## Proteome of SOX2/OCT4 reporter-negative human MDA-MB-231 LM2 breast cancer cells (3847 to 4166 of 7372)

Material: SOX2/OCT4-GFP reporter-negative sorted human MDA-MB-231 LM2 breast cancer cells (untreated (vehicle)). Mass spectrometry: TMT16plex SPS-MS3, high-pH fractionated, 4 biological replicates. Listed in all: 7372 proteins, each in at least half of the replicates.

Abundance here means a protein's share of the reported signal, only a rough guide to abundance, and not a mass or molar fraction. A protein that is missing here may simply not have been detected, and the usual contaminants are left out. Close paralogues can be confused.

- SASS6 (Spindle assembly abnormal protein 6 homolog)  65 ppm
- TNFRSF10D (Tumor necrosis factor receptor superfamily member 10D)  65 ppm
- SCO2 (Protein SCO2 homolog, mitochondrial)  65 ppm
- PDCL3 (Phosducin-like protein 3)  65 ppm
- PRPSAP2 (Phosphoribosyl pyrophosphate synthase-associated protein 2)  65 ppm
- EXD2 (Exonuclease 3'-5' domain-containing protein 2)  65 ppm
- SAMD4A (Protein Smaug homolog 1)  65 ppm
- CLPP (ATP-dependent Clp protease proteolytic subunit, mitochondrial)  64 ppm
- TTC5 (Tetratricopeptide repeat protein 5)  64 ppm
- SF3B6 (Splicing factor 3B subunit 6)  64 ppm
- SUDS3 (Sin3 histone deacetylase corepressor complex component SDS3)  64 ppm
- TUT1 (Speckle targeted PIP5K1A-regulated poly(A) polymerase)  64 ppm
- ULK3 (Serine/threonine-protein kinase ULK3)  64 ppm
- IDH3A (Isocitrate dehydrogenase)  64 ppm
- ZDHHC20 (Palmitoyltransferase ZDHHC20)  64 ppm
- SSU72 (RNA polymerase II subunit A C-terminal domain phosphatase SSU72)  64 ppm
- ROBO1 (Roundabout homolog 1)  64 ppm
- GAR1 (H/ACA ribonucleoprotein complex subunit 1)  64 ppm
- GMNN (Geminin)  64 ppm
- MPP5 (cDNA FLJ77534, highly similar to Homo sapiens membrane protein, palmitoylated 5 (MAGUK p55 subfamily member 5) (MPP5), mRNA)  64 ppm
- PCIF1 (mRNA (2'-O-methyladenosine-N(6)-)-methyltransferase)  64 ppm
- TFE3 (Transcription factor binding to IGHM enhancer 3, isoform CRA_a)  64 ppm
- LPIN1 (Phosphatidate phosphatase LPIN1)  64 ppm
- SLC7A2 (Cationic amino acid transporter 2)  64 ppm
- DTD1 (D-aminoacyl-tRNA deacylase 1)  64 ppm
- ABCC4 (ATP-binding cassette sub-family C member 4)  64 ppm
- ACSS3 (Acyl-CoA synthetase short-chain family member 3, mitochondrial)  64 ppm
- GET4 (Golgi to ER traffic protein 4 homolog)  64 ppm
- DTX2 (Probable E3 ubiquitin-protein ligase DTX2)  64 ppm
- DIPK2A (Divergent protein kinase domain 2A)  64 ppm
- SFSWAP (Splicing factor, suppressor of white-apricot homolog)  64 ppm
- PTRH2 (Peptidyl-tRNA hydrolase 2, mitochondrial)  64 ppm
- LSM12 (Protein LSM12)  64 ppm
- PWWP2A (PWWP domain-containing protein 2A)  64 ppm
- HIPK2 (Homeodomain-interacting protein kinase 2)  64 ppm
- KNSTRN (Small kinetochore-associated protein)  64 ppm
- MRPS2 (Mitochondrial ribosomal protein S2, isoform CRA_a)  64 ppm
- TUBGCP5 (Gamma-tubulin complex component 5)  63 ppm
- MRPL47 (Large ribosomal subunit protein uL29m)  63 ppm
- MID1 (Midline 1 (Opitz/BBB syndrome), isoform CRA_a)  63 ppm
- MRPL3 (cDNA FLJ51883, highly similar to Mitochondrial 39S ribosomal protein L3)  63 ppm
- EDF1 (Endothelial differentiation-related factor 1)  63 ppm
- AAGAB (Alpha- and gamma-adaptin-binding protein p34)  63 ppm
- SMAP1 (cDNA FLJ75639, highly similar to Homo sapiens stromal membrane-associated protein 1, mRNA)  63 ppm
- NKIRAS1 (NF-kappa-B inhibitor-interacting Ras-like protein 1)  63 ppm
- CYB5R1 (NADH-cytochrome b5 reductase 1)  63 ppm
- TRAPPC4 (Trafficking protein particle complex subunit 4)  63 ppm
- GCC1 (GRIP and coiled-coil domain containing 1)  63 ppm
- CEP128 (Centrosomal protein of 128 kDa)  63 ppm
- TTL (Tubulin--tyrosine ligase)  63 ppm
- LYSMD3 (LysM and putative peptidoglycan-binding domain-containing protein 3)  63 ppm
- LSM14A (Protein LSM14 homolog A)  63 ppm
- MACO1 (Macoilin)  63 ppm
- ACADSB (Acyl-CoA dehydrogenase short/branched chain isoform 1)  63 ppm
- AP1G2 (AP-1 complex subunit gamma-like 2)  63 ppm
- GOLPH3L (Golgi phosphoprotein 3-like)  63 ppm
- CAMK4 (cDNA, FLJ93281, highly similar to Homo sapiens calcium/calmodulin-dependent protein kinase IV (CAMK4), mRNA)  63 ppm
- STRN4 (Striatin-4)  63 ppm
- EXOSC2 (Exosome complex component RRP4)  63 ppm
- WASH2P (WAS protein family homolog 2)  63 ppm
- OBSL1 (Obscurin-like protein 1)  63 ppm
- RSRC2 (Arginine/serine-rich coiled-coil protein 2)  63 ppm
- WDR41 (WD repeat domain 41 isoform 2)  63 ppm
- ECM1 (Testicular tissue protein Li 61)  63 ppm
- KTI12 (Protein KTI12 homolog)  63 ppm
- CDK17 (PCTAIRE protein kinase 2, isoform CRA_a)  63 ppm
- TKT (Transketolase)  63 ppm
- YARS2 (Tyrosine--tRNA ligase, mitochondrial)  63 ppm
- LPGAT1 (Acyl-CoA:lysophosphatidylglycerol acyltransferase 1)  63 ppm
- LOC100510742 (Occludin)  63 ppm
- MLF1IP (cDNA FLJ77371, highly similar to Homo sapiens MLF1 interacting protein (MLF1IP), mRNA)  63 ppm
- RNF130 (E3 ubiquitin-protein ligase RNF130)  63 ppm
- ARL6 (ADP-ribosylation factor-like protein 6)  62 ppm
- USP22 (Ubiquitin carboxyl-terminal hydrolase 22)  62 ppm
- GALNT10 (Polypeptide N-acetylgalactosaminyltransferase 10)  62 ppm
- THOC7 (THO complex subunit 7)  62 ppm
- CROT (Peroxisomal carnitine O-octanoyltransferase)  62 ppm
- ACVR1 (Activin receptor type-1)  62 ppm
- GPATCH11 (G patch domain-containing protein 11)  62 ppm
- TTC33 (Tetratricopeptide repeat protein 33)  62 ppm
- LDLRAP1 (Low density lipoprotein receptor adapter protein 1)  62 ppm
- VKORC1L1 (Vitamin K epoxide reductase complex subunit 1-like protein 1)  62 ppm
- ADO (2-aminoethanethiol dioxygenase)  62 ppm
- RRM2B (Ribonucleoside-diphosphate reductase subunit M2 B)  62 ppm
- FMNL2 (Formin-like protein 2)  62 ppm
- NDUFB5 (NADH dehydrogenase [ubiquinone] 1 beta subcomplex subunit 5, mitochondrial)  62 ppm
- RPS6KC1 (Ribosomal protein S6 kinase delta-1)  62 ppm
- MCRIP1 (Mapk-regulated corepressor-interacting protein 1)  62 ppm
- PRDX2 (cDNA FLJ60461, highly similar to Peroxiredoxin-2)  62 ppm
- SLC38A2 (Solute carrier family 38, member 2, isoform CRA_b)  62 ppm
- UBP1 (cDNA FLJ75097, highly similar to Homo sapiens upstream binding protein 1 (LBP-1a) (UBP1), mRNA)  62 ppm
- IMP4 (U3 small nucleolar ribonucleoprotein protein IMP4)  62 ppm
- DDHD1 (Phospholipase DDHD1)  62 ppm
- C16orf58 (RUS1 family protein C16orf58)  62 ppm
- MRPS25 (Small ribosomal subunit protein mS25)  62 ppm
- A0A384MTW7 (Epididymis secretory sperm binding protein)  62 ppm
- COPS7A (COP9 signalosome complex subunit 7a)  62 ppm
- ALDH6A1 (Methylmalonate-semialdehyde/malonate-semialdehyde dehydrogenase [acylating], mitochondrial)  62 ppm
- TRAF3 (TNF receptor-associated factor 3, isoform CRA_a)  61 ppm
- ERAL1 (GTPase Era, mitochondrial)  61 ppm
- RAB22A (Ras-related protein Rab-22A)  61 ppm
- RFX1 (MHC class II regulatory factor RFX1)  61 ppm
- PJA2 (E3 ubiquitin-protein ligase Praja-2)  61 ppm
- HPS3 (BLOC-2 complex member HPS3)  61 ppm
- GNB1L (Guanine nucleotide-binding protein subunit beta-like protein 1)  61 ppm
- SHC1 (SHC-transforming protein 1)  61 ppm
- MEN1 (Multiple endocrine neoplasia I, isoform CRA_b)  61 ppm
- ABHD5 (1-acylglycerol-3-phosphate O-acyltransferase ABHD5)  61 ppm
- SMARCD1 (SWI/SNF-related matrix-associated actin-dependent regulator of chromatin subfamily D member 1)  61 ppm
- CHM (Rab proteins geranylgeranyltransferase component A 1)  61 ppm
- FKBP1A (Peptidyl-prolyl cis-trans isomerase FKBP1A)  61 ppm
- ARL8A (ADP-ribosylation factor-like 8A, isoform CRA_a)  61 ppm
- EARS2 (Nondiscriminating glutamyl-tRNA synthetase EARS2, mitochondrial)  61 ppm
- KCNAB2 (Voltage-gated potassium channel subunit beta-2)  61 ppm
- TMEM115 (Testicular tissue protein Li 201)  61 ppm
- MTCH2 (Mitochondrial carrier homolog 2)  61 ppm
- MAPK3 (Mitogen-activated protein kinase 3)  61 ppm
- ACOX3 (Peroxisomal acyl-coenzyme A oxidase 3)  61 ppm
- AKT2 (RAC-beta serine/threonine-protein kinase)  61 ppm
- CD47 (Leukocyte surface antigen CD47)  61 ppm
- STK11 (Polarization-related protein LKB1)  61 ppm
- SPG21 (Maspardin)  61 ppm
- LYPLA1 (Acyl-protein thioesterase 1)  61 ppm
- TSC22D1 (TSC22 domain family protein 1)  61 ppm
- CCNL2 (Cyclin-L2)  61 ppm
- ARRDC3 (Arrestin domain-containing protein 3)  61 ppm
- ZNF609 (Zinc finger protein 609)  61 ppm
- ARF5 (ADP-ribosylation factor 5)  61 ppm
- IL1B (Interleukin-1 beta)  61 ppm
- NEK1 (Serine/threonine-protein kinase Nek1)  61 ppm
- CTPS2 (CTP synthase 2)  61 ppm
- RER1 (Protein RER1)  60 ppm
- TSC2 (Tuberous sclerosis 2 isoform D)  60 ppm
- CD9 (CD9 antigen)  60 ppm
- NSMCE4A (Non-structural maintenance of chromosomes element 4 homolog A)  60 ppm
- GMPPB (Mannose-1-phosphate guanylyltransferase catalytic subunit beta)  60 ppm
- RPAP2 (Putative RNA polymerase II subunit B1 CTD phosphatase RPAP2)  60 ppm
- COMT (Testicular tissue protein Li 42)  60 ppm
- CTSC (cDNA FLJ55694, highly similar to Dipeptidyl-peptidase 1)  60 ppm
- RAB27A (RAB27A, member RAS oncogene family)  60 ppm
- LRR1 (Leucine-rich repeat protein 1)  60 ppm
- TLK1 (cDNA FLJ77613, highly similar to Homo sapiens tousled-like kinase 1 (TLK1), mRNA)  60 ppm
- FBXO18 (F-box protein, helicase, 18, isoform CRA_d)  60 ppm
- CRACR2A (EF-hand calcium-binding domain-containing protein 4B)  60 ppm
- POLE4 (DNA polymerase epsilon subunit 4)  60 ppm
- UBE2E3 (Ubiquitin-conjugating enzyme E2 E3)  60 ppm
- SLC26A6 (cDNA FLJ31675 fis, clone NT2RI2005087, highly similar to Homo sapiens putative anion transporter 1 mRNA)  60 ppm
- DBT (Lipoamide acyltransferase component of branched-chain alpha-keto acid dehydrogenase complex, mitochondrial)  60 ppm
- NIT1 (Deaminated glutathione amidase)  60 ppm
- PTPRJ (Receptor-type tyrosine-protein phosphatase eta)  60 ppm
- ARHGEF4 (Rho guanine nucleotide exchange factor 4)  60 ppm
- USP4 (Ubiquitin specific peptidase 4 (Proto-oncogene), isoform CRA_b)  60 ppm
- FBXO30 (F-box only protein 30)  60 ppm
- PPAN-P2RY11 (HCG2039996)  60 ppm
- MCCC1 (Methylcrotonoyl-CoA carboxylase 1 isoform 1)  60 ppm
- PPP1R37 (Protein phosphatase 1 regulatory subunit 37)  60 ppm
- TRAPPC5 (Trafficking protein particle complex subunit 5)  60 ppm
- ACSS2 (Acetyl-coenzyme A synthetase, cytoplasmic)  60 ppm
- WBP2 (WW domain binding protein 2, isoform CRA_a)  60 ppm
- FASTKD2 (cDNA FLJ10654 fis, clone NT2RP2005901, highly similar to FAST kinase domains-containing protein 2)  59 ppm
- FAM177A1 (Protein FAM177A1)  59 ppm
- WDR73 (Integrator complex assembly factor WDR73)  59 ppm
- NAA40 (N-acetyltransferase 11, isoform CRA_a)  59 ppm
- CEP43 (Centrosomal protein 43)  59 ppm
- COMMD10 (COMM domain containing 10, isoform CRA_b)  59 ppm
- TAF9 (Transcription initiation factor TFIID subunit 9)  59 ppm
- GUF1 (Translation factor GUF1, mitochondrial)  59 ppm
- METTL5 (Methyltransferase-like protein 5)  59 ppm
- SOD1 (Superoxide dismutase [Cu-Zn])  59 ppm
- DHX33 (ATP-dependent RNA helicase DHX33)  59 ppm
- AP1S2 (AP complex subunit sigma)  59 ppm
- EVI5 (Ecotropic viral integration site 5 protein homolog)  59 ppm
- CCPG1 (Cell cycle progression 1, isoform CRA_a)  59 ppm
- IL1A (Interleukin-1 alpha)  59 ppm
- TIMM13 (Mitochondrial import inner membrane translocase subunit Tim13)  59 ppm
- RECQL5 (ATP-dependent DNA helicase)  59 ppm
- APPBP2 (Amyloid beta protein (Cytoplasmic tail) binding protein 2, isoform CRA_a)  59 ppm
- CRIM1 (Cysteine-rich motor neuron 1 protein)  59 ppm
- PM20D2 (Xaa-Arg dipeptidase)  59 ppm
- CAAP1 (Caspase activity and apoptosis inhibitor 1)  59 ppm
- VAMP7 (cDNA FLJ53045, highly similar to Synaptobrevin-like protein 1)  59 ppm
- TOM1L1 (TOM1-like protein 1)  59 ppm
- CDC6 (Cell division control protein 6 homolog)  59 ppm
- ERCC4 (DNA repair endonuclease XPF)  59 ppm
- THG1L (Probable tRNA(His) guanylyltransferase)  59 ppm
- CDK13 (Cell division cycle 2-like 5 (Cholinesterase-related cell division controller), isoform CRA_a)  59 ppm
- GRB10 (Growth factor receptor-bound protein 10)  59 ppm
- CST3 (Cystatin-C)  59 ppm
- CDC123 (Translation initiation factor eIF2 assembly protein)  59 ppm
- CSNK1G3 (Casein kinase I isoform gamma-3)  59 ppm
- ZMAT2 (Zinc finger matrin-type protein 2)  59 ppm
- OSBPL5 (Oxysterol-binding protein-related protein 5)  59 ppm
- RANBP9 (Ran-binding protein 9)  58 ppm
- CDK3 (Cyclin-dependent kinase 3)  58 ppm
- TRIP4 (Activating signal cointegrator 1)  58 ppm
- SEC61B (Protein transport protein Sec61 subunit beta)  58 ppm
- ZNF593 (Zinc finger protein 593)  58 ppm
- WDR47 (WD repeat-containing protein 47)  58 ppm
- TRUB1 (Pseudouridylate synthase TRUB1)  58 ppm
- GNAO1 (GO2-q chimeric G-protein)  58 ppm
- NTAN1 (Protein N-terminal asparagine amidohydrolase)  58 ppm
- RCL1 (RNA 3'-terminal phosphate cyclase-like protein)  58 ppm
- TSSC1 (EARP and GARP complex-interacting protein 1)  58 ppm
- TRAPPC3 (Trafficking protein particle complex subunit 3)  58 ppm
- NANP (N-acylneuraminate-9-phosphatase)  58 ppm
- AKAP1 (Testicular secretory protein Li 5)  58 ppm
- NOTCH1 (Neurogenic locus notch homolog protein 1)  58 ppm
- AZI2 (5-azacytidine-induced protein 2)  58 ppm
- DHRS7 (Dehydrogenase/reductase SDR family member 7)  58 ppm
- CLCN3 (H(+)/Cl(-) exchange transporter 3)  58 ppm
- NOB1 (RNA-binding protein NOB1)  58 ppm
- ALG2 (Alpha-1,3/1,6-mannosyltransferase ALG2)  58 ppm
- TRIM11 (E3 ubiquitin-protein ligase TRIM11)  58 ppm
- BRCC3 (Lys-63-specific deubiquitinase BRCC36)  58 ppm
- TGFBR3 (Transforming growth factor beta receptor type 3)  58 ppm
- MRPL1 (Large ribosomal subunit protein uL1m)  58 ppm
- NQO1 (NAD(P)H dehydrogenase [quinone] 1)  58 ppm
- PPCDC (Phosphopantothenoylcysteine decarboxylase)  58 ppm
- SDHB (Succinate dehydrogenase [ubiquinone] iron-sulfur subunit, mitochondrial)  58 ppm
- RTTN (Rotatin)  58 ppm
- MICU2 (Calcium uptake protein 2, mitochondrial)  58 ppm
- RALBP1 (RALBP1)  58 ppm
- AKAP17A (A-kinase anchor protein 17A)  58 ppm
- CWF19L2 (CWF19-like protein 2)  58 ppm
- CCDC167 (Coiled-coil domain-containing protein 167)  58 ppm
- ASPSCR1 (Tether containing UBX domain for GLUT4)  58 ppm
- TARBP2 (RISC-loading complex subunit TARBP2)  58 ppm
- ORC2 (Origin recognition complex, subunit 2-like (Yeast), isoform CRA_a)  58 ppm
- SPATS2 (Spermatogenesis associated, serine-rich 2, isoform CRA_a)  57 ppm
- PTBP2 (cDNA FLJ55936, highly similar to Polypyrimidine tract-binding protein 2)  57 ppm
- SEMA3C (Semaphorin-3C)  57 ppm
- FAM118B (Uncharacterized protein)  57 ppm
- VPS26B (Vacuolar protein sorting-associated protein 26B)  57 ppm
- CHMP1B (Charged multivesicular body protein 1b)  57 ppm
- CDC25C (cDNA FLJ56262, highly similar to M-phase inducer phosphatase 3)  57 ppm
- NDUFV3 (cDNA FLJ31479 fis, clone NT2NE2001634, moderately similar to NADH-UBIQUINONE OXIDOREDUCTASE 9 KD SUBUNIT)  57 ppm
- ATP6V0A4 (V-type proton ATPase 116 kDa subunit a 4)  57 ppm
- TGFBRAP1 (Transforming growth factor-beta receptor-associated protein 1)  57 ppm
- MRPS35 (Small ribosomal subunit protein mS35)  57 ppm
- STX17 (Syntaxin 17)  57 ppm
- MAEA (E3 ubiquitin-protein transferase MAEA)  57 ppm
- GINS1 (DNA replication complex GINS protein PSF1)  57 ppm
- SLC7A1 (High affinity cationic amino acid transporter 1)  57 ppm
- L1CAM (Neural cell adhesion molecule L1)  57 ppm
- NUDT3 (Diphosphoinositol polyphosphate phosphohydrolase 1)  57 ppm
- MKLN1 (Muskelin)  57 ppm
- UBE2E1 (Ubiquitin-conjugating enzyme E2 E1)  57 ppm
- UQCC (Chromosome 20 open reading frame 44, isoform CRA_g)  57 ppm
- FAHD2A (Fumarylacetoacetate hydrolase domain containing 2A, isoform CRA_a)  57 ppm
- ERCC5 (ERCC5-201 protein)  57 ppm
- ISG20L2 (Interferon-stimulated 20 kDa exonuclease-like 2)  57 ppm
- HTRA2 (Serine protease HTRA2, mitochondrial)  57 ppm
- TGFB1I1 (Transforming growth factor beta-1-induced transcript 1 protein)  57 ppm
- PLEKHM2 (Pleckstrin homology domain-containing family M member 2)  57 ppm
- NAV2 (NAV2 protein)  57 ppm
- LCMT1 (Leucine carboxyl methyltransferase 1)  57 ppm
- XIAP (E3 ubiquitin-protein ligase XIAP)  57 ppm
- LONP2 (Lon protease homolog 2, peroxisomal)  57 ppm
- TDP2 (Tyrosyl-DNA phosphodiesterase 2)  57 ppm
- NUPL1 (cDNA FLJ52820, highly similar to Nucleoporin p58/p45)  57 ppm
- UBE2A (Ubiquitin-conjugating enzyme E2 A)  57 ppm
- MBD2 (Methyl-CpG-binding domain protein 2)  57 ppm
- NT5C3B (7-methylguanosine phosphate-specific 5'-nucleotidase)  57 ppm
- MED16 (Mediator of RNA polymerase II transcription subunit 16)  57 ppm
- FHIP1B (FHF complex subunit HOOK-interacting protein 1B)  57 ppm
- HS2ST1 (cDNA FLJ13198 fis, clone NT2RP3004454, highly similar to Heparan sulfate 2-O-sulfotransferase 1)  57 ppm
- UBA52 (Ubiquitin A-52 residue ribosomal protein fusion product 1)  57 ppm
- UXS1  57 ppm
- TAGLN (Transgelin)  57 ppm
- CDS2 (Phosphatidate cytidylyltransferase)  56 ppm
- GALNT3 (Polypeptide N-acetylgalactosaminyltransferase 3)  56 ppm
- SNX27 (Sorting nexin-27)  56 ppm
- ST3GAL1 (CMP-N-acetylneuraminate-beta-galactosamide-alpha-2,3-sialyltransferase 1)  56 ppm
- FBXO38 (F-box only protein 38)  56 ppm
- FKTN (Fukutin)  56 ppm
- SLC25A1 (Plasma membrane citrate carrier)  56 ppm
- NT5DC3 (5'-nucleotidase domain-containing protein 3)  56 ppm
- DARS2 (Aspartyl-tRNA synthetase 2 (Mitochondrial), isoform CRA_b)  56 ppm
- MRPL18 (Mitochondrial ribosomal protein L18, isoform CRA_b)  56 ppm
- MLST8 (Target of rapamycin complex subunit LST8)  56 ppm
- ATRIP (Three prime repair exonuclease 1, isoform CRA_b)  56 ppm
- PTX3 (Pentraxin-related protein PTX3)  56 ppm
- SPA17 (SPA17 protein)  56 ppm
- SIRT6 (NAD-dependent protein deacylase sirtuin-6)  56 ppm
- NDUFS3 (NADH dehydrogenase [ubiquinone] iron-sulfur protein 3, mitochondrial)  56 ppm
- CENPQ (Chromosome 6 open reading frame 139, isoform CRA_a)  56 ppm
- SAP130 (Histone deacetylase complex subunit SAP130)  56 ppm
- WAC (WW domain-containing adapter protein with coiled-coil)  56 ppm
- PRPS2 (Ribose-phosphate pyrophosphokinase 2)  56 ppm
- NUTF2 (Nuclear transport factor 2, isoform CRA_a)  56 ppm
- DCTN6 (Dynactin subunit 6)  56 ppm
- TSPAN14 (Tetraspanin-14)  56 ppm
- RIN2 (Ras and Rab interactor 2)  56 ppm
- POLR3K (DNA-directed RNA polymerase III subunit RPC10)  56 ppm
- PTPRG (Receptor-type tyrosine-protein phosphatase gamma)  56 ppm
- MICAL1 (Protein-methionine sulfoxide oxidase)  56 ppm
- CLCC1 (Chloride channel CLIC-like protein 1)  56 ppm
- RNF10 (Epididymis secretory sperm binding protein)  56 ppm
- WEE1 (Wee1-like protein kinase)  56 ppm
- BLVRB (Flavin reductase (NADPH))  56 ppm
- PEAK1 (Inactive tyrosine-protein kinase PEAK1)  56 ppm
- ARID1B (AT-rich interactive domain-containing protein 1B)  56 ppm
- RB1CC1 (RB1-inducible coiled-coil protein 1)  56 ppm
- DCAF5 (DDB1- and CUL4-associated factor 5)  56 ppm
- SERPINB5 (Serpin peptidase inhibitor, clade B (Ovalbumin), member 5, isoform CRA_b)  55 ppm
- BNIP1 (Vesicle transport protein SEC20)  55 ppm
- PEX1 (Peroxisomal ATPase PEX1)  55 ppm
- S100A16 (Protein S100-A16)  55 ppm
- PRMT9 (Protein arginine N-methyltransferase 9)  55 ppm
- DAAM1 (Disheveled-associated activator of morphogenesis 1)  55 ppm
- CINP (Cyclin-dependent kinase 2-interacting protein)  55 ppm
- GUSB (Beta-glucuronidase)  55 ppm
- SIK2 (Serine/threonine-protein kinase SIK2)  55 ppm
- GMFB (Glia maturation factor beta)  55 ppm
- PSMG2 (Proteasome assembly chaperone 2)  55 ppm
- RBBP4 (Histone-binding protein RBBP4)  55 ppm
- ZNF106 (Zinc finger protein 106)  55 ppm
- ZMYND11 (Zinc finger MYND domain-containing protein 11)  55 ppm
- MT1E (Metallothionein-1E)  55 ppm
- CYB5B (Cytochrome b5 type B)  55 ppm